## Trypanosoma cruzi TCDM_08875 Myosin heavy chain

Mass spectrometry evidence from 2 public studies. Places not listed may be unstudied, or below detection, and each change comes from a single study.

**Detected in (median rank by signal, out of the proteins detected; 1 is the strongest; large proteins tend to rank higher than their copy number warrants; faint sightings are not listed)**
- cultured cells | #1500 of 3400 (2 studies, 1300 to 1700)

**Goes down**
- metacyclic trypomastigotes vs epimastigotes, in Trypanosoma cruzi Sylvio X10 metacyclic trypomastigotes purified from culture vs Trypanosoma cruzi Sylvio X10 epimastigotes from axenic culture: 5.7x (n=4)
- amastigotes vs epimastigotes, in Trypanosoma cruzi Sylvio X10 amastigotes purified from infected H9-C2 cardiomyocyte cultures vs Trypanosoma cruzi Sylvio X10 epimastigotes from axenic culture: 3.9x (n=4)
- cell-derived trypomastigotes vs epimastigotes, in Trypanosoma cruzi Sylvio X10 cell culture-derived trypomastigotes from infected H9-C2 cardiomyocyte cultures vs Trypanosoma cruzi Sylvio X10 epimastigotes from axenic culture: 3x (n=4)